== Srsf12 – Serine/arginine-rich splicing factor 12 in Mus musculus [A3KG57] ==

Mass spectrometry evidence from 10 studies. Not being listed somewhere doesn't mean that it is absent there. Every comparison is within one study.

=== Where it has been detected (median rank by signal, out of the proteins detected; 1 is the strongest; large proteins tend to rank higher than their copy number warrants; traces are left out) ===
  Renca cells | rank 580 of 920 (1 study)
  cortical neurons | rank 4000 of 7300 (2 studies, 3900 to 4100)
  hippocampus | rank 5400 of 8000 (2 studies, 5200 to 5600)

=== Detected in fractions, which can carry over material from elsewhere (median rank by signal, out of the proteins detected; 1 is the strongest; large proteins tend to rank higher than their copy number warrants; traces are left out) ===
  forebrain excitatory neurons, nucleus | rank 470 of 2100 (1 study)
  brain, nucleus | rank 790 of 3100 (1 study)

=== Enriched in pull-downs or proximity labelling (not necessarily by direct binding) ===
  UV cross-linked vs non-cross-linked, wild type — RNA-bound peptides from brain cells of 12-week-old wild-type and R6/2 Huntington's disease model mice — 41-fold (n=5)
  UV cross-linked vs non-cross-linked, R6/2 model — RNA-bound peptides from brain cells of 12-week-old wild-type and R6/2 Huntington's disease model mice — 69-fold (n=5)

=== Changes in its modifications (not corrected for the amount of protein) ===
  S110 phosphorylation (Q8C8K3): TrkC D240A;D242A knock-in vs wild type — cortex of 4-6 week-old mice — 1.6-fold lower (n=4)
  S139 phosphorylation (Q8C8K3): TrkC D240A;D242A knock-in vs wild type — cortex of 4-6 week-old mice — 1.4-fold lower (n=4)
  S139 phosphorylation (Q8C8K3): pilocarpine-induced status epilepticus vs mock treatment, both 4 h after, diazepam given to both — hippocampus of adult male C57BL/6N mice — 2-fold higher (n=4)
  S141 phosphorylation (Q8C8K3): pilocarpine-induced status epilepticus vs mock treatment, both 4 h after, diazepam given to both — hippocampus of adult male C57BL/6N mice — 2.1-fold higher (n=4)
  S153 phosphorylation (Q8C8K3): pilocarpine-induced status epilepticus vs mock treatment, both 4 h after, diazepam given to both — hippocampus of adult male C57BL/6N mice — 1.9-fold lower (n=4)
  S204 phosphorylation (Q8C8K3): pilocarpine-induced status epilepticus vs mock treatment, both 4 h after, diazepam given to both — hippocampus of adult male C57BL/6N mice — 1.5-fold higher (n=4)
  S228+S232 phosphorylation (Q8C8K3): TrkC D240A;D242A knock-in vs wild type — cortex of 4-6 week-old mice — 1.3-fold lower (n=4)